# MGAL_10B077300 Translation initiation factor 4E in Mytilus galloprovincialis

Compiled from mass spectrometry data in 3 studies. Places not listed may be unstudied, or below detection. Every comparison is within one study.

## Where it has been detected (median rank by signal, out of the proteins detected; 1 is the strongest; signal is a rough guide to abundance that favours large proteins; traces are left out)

gill — no. 440 of 3600 (1 study)
hemocytes — no. 270 of 1100 (1 study)
oocytes — no. 800 of 2700 (1 study)